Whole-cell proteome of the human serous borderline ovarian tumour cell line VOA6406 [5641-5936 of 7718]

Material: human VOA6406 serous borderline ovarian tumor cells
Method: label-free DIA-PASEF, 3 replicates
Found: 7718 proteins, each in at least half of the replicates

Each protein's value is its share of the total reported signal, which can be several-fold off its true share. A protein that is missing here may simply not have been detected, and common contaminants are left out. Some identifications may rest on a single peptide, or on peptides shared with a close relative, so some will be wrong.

rank	gene	accession	abundance (ppm)	seen_in
5641	SPG11	Q96JI7	15	3/3
5642	PRAG1	Q86YV5	15	3/3
5643	PTGR2	Q8N8N7	15	3/3
5644	ATPAF1	Q5TC12	15	3/3
5645	TSC1	Q92574	15	3/3
5646	SLC35F6	Q8N357	15	2/3
5647	CRYBG3	Q68DQ2	15	3/3
5648	RICTOR	Q6R327	15	3/3
5649	THOC7	Q6I9Y2	15	3/3
5650	MDP1	Q86V88	15	3/3
5651	IGFBP6	P24592	15	3/3
5652	MBLAC2	Q68D91	15	3/3
5653	PITHD1	Q9GZP4	15	3/3
5654	ZHX3	Q9H4I2	15	3/3
5655	TEX30	Q5JUR7	15	3/3
5656	SASH1	O94885	15	3/3
5657	TAF4	O00268	15	3/3
5658	GTSE1	Q9NYZ3	15	3/3
5659	SAPCD2	Q86UD0	15	3/3
5660	MAPRE2	Q15555	15	3/3
5661	MED27	Q6P2C8	15	3/3
5662	PC	P11498	15	3/3
5663	UBL7	Q96S82	15	3/3
5664	WDR41	Q9HAD4	15	3/3
5665	CCDC117	Q8IWD4	15	3/3
5666	SEMA3A	Q14563	15	3/3
5667	ECHDC3	Q96DC8	15	3/3
5668	ARHGAP27	Q6ZUM4	15	3/3
5669	ANKRD40	Q6AI12	15	3/3
5670	SIRT2	Q8IXJ6	15	3/3
5671	RASSF7	Q02833	15	3/3
5672	MCRS1	Q96EZ8	15	3/3
5673	TP53	P04637	15	3/3
5674	ABL2	P42684	15	3/3
5675	SLC5A6	Q9Y289	15	3/3
5676	TRAPPC13	A5PLN9	15	3/3
5677	MGRN1	O60291	15	3/3
5678	CTNNAL1	Q9UBT7	15	3/3
5679	MRGBP	Q9NV56	15	3/3
5680	CRTC1	Q6UUV9	15	3/3
5681	TESC	Q96BS2	15	3/3
5682	LGALS8	O00214	15	3/3
5683	TMEM115	Q12893	15	3/3
5684	CCDC25	Q86WR0	15	3/3
5685	SKA1	Q96BD8	15	3/3
5686	BCR	P11274	15	3/3
5687	SLC30A6	Q6NXT4	15	3/3
5688	FAM107B	Q9H098	15	3/3
5689	USP12	O75317	15	3/3
5690	PHACTR4	Q8IZ21	15	3/3
5691	LPGAT1	Q92604	15	3/3
5692	FBXO3	Q9UK99	15	3/3
5693	KATNB1	Q9BVA0	15	3/3
5694	CTIF	O43310	15	3/3
5695	DNPH1	O43598	15	3/3
5696	MT2A/MT1G/MT1X	P02795	15	3/3
5697	PMM1	Q92871	15	3/3
5698	TUBGCP6	Q96RT7	15	3/3
5699	DGKZ	Q13574	15	3/3
5700	AGPAT5	Q9NUQ2	15	3/3
5701	MAST4	O15021	15	3/3
5702	MED26	O95402	15	3/3
5703	BCKDK	O14874	15	3/3
5704	CAND2	O75155	15	3/3
5705	PTPRF	P10586	15	3/3
5706	MED9	Q9NWA0	15	3/3
5707	SLC25A40	Q8TBP6	14	3/3
5708	PLEKHO2	Q8TD55	14	3/3
5709	USP33	Q8TEY7	14	2/3
5710	TWSG1	Q9GZX9	14	3/3
5711	PLCD1	P51178	14	3/3
5712	TANK	Q92844	14	3/3
5713	ZMYM4	Q5VZL5	14	3/3
5714	TTF1	Q15361	14	3/3
5715	ATP11A	P98196	14	3/3
5716	CCDC91	Q7Z6B0	14	3/3
5717	FASTKD5	Q7L8L6	14	3/3
5718	ST3GAL1	Q11201	14	3/3
5719	MAPKAP1	Q9BPZ7	14	3/3
5720	RINT1	Q6NUQ1	14	3/3
5721	AASS	Q9UDR5	14	3/3
5722	LIG4	P49917	14	3/3
5723	FEZ2	Q9UHY8	14	3/3
5724	NBEAL2	Q6ZNJ1	14	3/3
5725	EXOG	Q9Y2C4	14	3/3
5726	ZZEF1	O43149	14	3/3
5727	ZCCHC17	Q9NP64	14	3/3
5728	SYT13	Q7L8C5	14	3/3
5729	MAML2	Q8IZL2	14	3/3
5730	RSBN1	Q5VWQ0	14	3/3
5731	CROCC	Q5TZA2	14	2/3
5732	DDX55	Q8NHQ9	14	3/3
5733	COX15	Q7KZN9	14	3/3
5734	ZBTB43	O43298	14	3/3
5735	OBI1	Q5W0B1	14	3/3
5736	SLC44A1	Q8WWI5	14	3/3
5737	TTN	Q8WZ42	14	3/3
5738	ZCRB1	Q8TBF4	14	3/3
5739	INO80E	Q8NBZ0	14	3/3
5740	SLC16A7	O60669	14	3/3
5741	ZKSCAN1	P17029	14	3/3
5742	PRR14	Q9BWN1	14	3/3
5743	TAF5L	O75529	14	3/3
5744	KDM5A	P29375	14	3/3
5745	WNK4	Q96J92	14	3/3
5746	SMYD4	Q8IYR2	14	3/3
5747	GOLT1B	Q9Y3E0	14	3/3
5748	CHKA	P35790	14	3/3
5749	FGD6	Q6ZV73	14	3/3
5750	PISD	Q9UG56	14	3/3
5751	RNASEH2C	Q8TDP1	14	3/3
5752	SLC4A7	Q9Y6M7	14	3/3
5753	RGS19	P49795	14	3/3
5754	GPR39	O43194	14	3/3
5755	BPHL	Q86WA6	14	3/3
5756	SYNGR2	O43760	14	3/3
5757	FADS2	O95864	14	3/3
5758	MED13	Q9UHV7	14	3/3
5759	SYNJ1	O43426	14	3/3
5760	HJURP	Q8NCD3	14	3/3
5761	MTNAP1	Q9BSJ5	14	3/3
5762	PLD1	Q13393	14	3/3
5763	DHDDS	Q86SQ9	14	3/3
5764	RECQL4	O94761	14	3/3
5765	MTERF3	Q96E29	14	3/3
5766	GMNN	O75496	14	3/3
5767	CDKAL1	Q5VV42	14	3/3
5768	CASP2	P42575	14	3/3
5769	FBXL17	Q9UF56	14	3/3
5770	FBXO21	O94952	14	3/3
5771	KSR1	Q8IVT5	14	3/3
5772	SNX15	Q9NRS6	14	3/3
5773	GNG7	O60262	14	3/3
5774	POMK	Q9H5K3	14	3/3
5775	NPC1	O15118	14	3/3
5776	CEP20	Q96NB1	14	3/3
5777	RBSN	Q9H1K0	14	3/3
5778	WDR37	Q9Y2I8	14	3/3
5779	TRIM3	O75382	14	3/3
5780	HYPK	Q9NX55	14	3/3
5781	ALKBH6	Q3KRA9	14	3/3
5782	DHX35	Q9H5Z1	14	3/3
5783	ADGRF1	Q5T601	14	3/3
5784	DNTTIP1	Q9H147	14	3/3
5785	PLPP2	O43688	14	3/3
5786	MRPL28	Q13084	14	3/3
5787	DTL	Q9NZJ0	14	3/3
5788	RAVER2	Q9HCJ3	14	3/3
5789	MYH11	P35749	14	3/3
5790	LCMT2	O60294	14	3/3
5791	GPATCH1	Q9BRR8	14	3/3
5792	NOL3	O60936	14	3/3
5793	DTX2	Q86UW9	14	3/3
5794	VPS8	Q8N3P4	14	3/3
5795	SNX30	Q5VWJ9	14	3/3
5796	TXNL4B	Q9NX01	14	3/3
5797	ZGPAT	Q8N5A5	14	3/3
5798	LYRM2	Q9NU23	14	3/3
5799	TCF20	Q9UGU0	14	3/3
5800	UBE2Z	Q9H832	14	3/3
5801	SMUG1	Q53HV7	14	3/3
5802	SHF	H0YLD8	14	3/3
5803	DHRSX	Q8N5I4	14	3/3
5804	ARHGEF26	Q96DR7	14	3/3
5805	TARBP1	Q13395	14	3/3
5806	MAP7D2	Q96T17	14	3/3
5807	GLMN	Q92990	14	3/3
5808	NCOA6	Q14686	14	3/3
5809	NUDT15	Q9NV35	14	3/3
5810	FBXL6	Q8N531	14	3/3
5811	AGAP1	Q9UPQ3	14	3/3
5812	ABCD1	P33897	14	3/3
5813	AMOTL2	Q9Y2J4	14	3/3
5814	RNF169	Q8NCN4	14	3/3
5815	SHROOM2	Q13796	14	3/3
5816	ZNF714	Q96N38	14	3/3
5817	RMI2	Q96E14	14	3/3
5818	FBXO38	Q6PIJ6	14	3/3
5819	PCDHGB5	Q9Y5G0	14	3/3
5820	RALGAPA2	Q2PPJ7	14	3/3
5821	TRAF3IP1	Q8TDR0	14	3/3
5822	STARD10	Q9Y365	14	3/3
5823	SIRT3	Q9NTG7	14	3/3
5824	PALM	O75781	14	3/3
5825	MTF2	Q9Y483	14	3/3
5826	ALG3	Q92685	14	3/3
5827	GSTCD	Q8NEC7	14	3/3
5828	PRPF18	Q99633	14	3/3
5829	TAF6L	Q9Y6J9	14	3/3
5830	FAM83G	A6ND36	14	3/3
5831	EPHX2	P34913	14	3/3
5832	PEG10	Q86TG7	14	3/3
5833	LIPT2	A6NK58	14	3/3
5834	C15orf39	Q6ZRI6	14	3/3
5835	ACP2	P11117	14	3/3
5836	TRAPPC10	P48553	14	3/3
5837	NLRP10	Q86W26	14	2/3
5838	HYCC1	Q9BYI3	14	2/3
5839	ARMH3	Q5T2E6	14	3/3
5840	PCGF2	P35227	14	3/3
5841	EVI5	O60447	14	3/3
5842	TXNL4A	P83876	14	3/3
5843	ZBTB10	Q96DT7	14	3/3
5844	APBA3	O96018	14	3/3
5845	UNK	Q9C0B0	14	3/3
5846	ORC1	Q13415	14	3/3
5847	RHBDF1	Q96CC6	14	3/3
5848	ZBTB8OS	Q8IWT0	14	3/3
5849	DGCR8	Q8WYQ5	14	3/3
5850	ATPAF2	Q8N5M1	14	3/3
5851	EVA1A	Q9H8M9	14	3/3
5852	PCBD2	Q9H0N5	14	3/3
5853	DGUOK	Q16854	14	3/3
5854	YJU2	Q9BW85	14	3/3
5855	RELN	P78509	14	2/3
5856	ACAD8	Q9UKU7	14	3/3
5857	KLF5	Q13887	14	3/3
5858	SLC25A25	Q6KCM7	14	3/3
5859	BCL3	P20749	14	3/3
5860	SLC22A3	O75751	13	3/3
5861	HOMER1	Q86YM7	13	3/3
5862	CORO2A	Q92828	13	3/3
5863	SEC61G	P60059	13	3/3
5864	ARVCF	O00192	13	3/3
5865	EML1	O00423	13	3/3
5866	IP6K1	Q92551	13	3/3
5867	UGGT2	Q9NYU1	13	3/3
5868	DMXL2	Q8TDJ6	13	3/3
5869	NSL1	Q96IY1	13	3/3
5870	CEP350	Q5VT06	13	3/3
5871	MACO1	Q8N5G2	13	3/3
5872	SH3D19	Q5HYK7	13	3/3
5873	POLD4	Q9HCU8	13	3/3
5874	CDK5RAP2	Q96SN8	13	3/3
5875	MNAT1	P51948	13	3/3
5876	CEP192	Q8TEP8	13	3/3
5877	TUSC2	O75896	13	3/3
5878	PASK	Q96RG2	13	2/3
5879	PPP4R1	Q8TF05	13	3/3
5880	CDH13	P55290	13	3/3
5881	PBX1	P40424	13	3/3
5882	BCL2L13	Q9BXK5	13	3/3
5883	XXYLT1	Q8NBI6	13	3/3
5884	KYAT1	Q16773	13	3/3
5885	BAK1	Q16611	13	3/3
5886	PKD2	Q13563	13	3/3
5887	CCT6B	Q92526	13	3/3
5888	AKR1C3	P42330	13	3/3
5889	IFI35	P80217	13	3/3
5890	PPP1R9A	Q9ULJ8	13	3/3
5891	UBAC1	Q9BSL1	13	3/3
5892	ISCA1	Q9BUE6	13	3/3
5893	POLR3E	Q9NVU0	13	3/3
5894	HECTD3	Q5T447	13	3/3
5895	OPLAH	O14841	13	3/3
5896	BORCS7	Q96B45	13	3/3
5897	DTWD2	Q8NBA8	13	3/3
5898	CYRIA	Q9H0Q0	13	3/3
5899	GATC	O43716	13	3/3
5900	LRP10	Q7Z4F1	13	3/3
5901	BLOC1S3	Q6QNY0	13	3/3
5902	MPC1	Q9Y5U8	13	3/3
5903	INPP5B	P32019	13	3/3
5904	KCTD10	Q9H3F6	13	3/3
5905	MSL1	Q68DK7	13	3/3
5906	MRPL18	Q9H0U6	13	3/3
5907	RPP25L	Q8N5L8	13	3/3
5908	GALNT14	Q96FL9	13	3/3
5909	MAN1A2	O60476	13	3/3
5910	HIRA	P54198	13	3/3
5911	DDX60	Q8IY21	13	3/3
5912	CYLD	Q9NQC7	13	3/3
5913	CAMKK2	Q96RR4	13	3/3
5914	PCNT	O95613	13	3/3
5915	FAM20B	O75063	13	3/3
5916	ANAPC2	Q9UJX6	13	3/3
5917	MTHFSD	Q2M296	13	3/3
5918	DTNB	O60941	13	3/3
5919	STX3	Q13277	13	3/3
5920	MEF2A	Q02078	13	3/3
5921	COL8A1	P27658	13	3/3
5922	MAP3K1	Q13233	13	3/3
5923	GPATCH2	Q9NW75	13	3/3
5924	STIM2	Q9P246	13	3/3
5925	STX10	O60499	13	3/3
5926	Mgu	P10746	13	3/3
5927	SCML2	Q9UQR0	13	3/3
5928	RABGAP1L	Q5R372	13	3/3
5929	WDR7	Q9Y4E6	13	3/3
5930	TTC39C	Q8N584	13	3/3
5931	EFEMP1	Q12805	13	2/3
5932	ITM2C	Q9NQX7	13	3/3
5933	DCAF10	Q5QP82	13	3/3
5934	HERC1	Q15751	13	3/3
5935	HMGXB4	Q9UGU5	13	3/3
5936	DUSP4	Q13115	13	3/3